NP_001231089 (dehydrogenase/reductase SDR family member 7) in Sus scrofa

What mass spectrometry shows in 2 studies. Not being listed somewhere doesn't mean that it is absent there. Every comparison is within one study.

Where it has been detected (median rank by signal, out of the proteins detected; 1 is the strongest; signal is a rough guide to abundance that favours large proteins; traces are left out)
  liver [rank 520 of 1500 (1 study)]
  adenohypophysis [rank 1600 of 2600 (1 study)]

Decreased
  GHR knockout vs wild type, in adenohypophysis of 6-month-old pigs: 1.5x (n=4)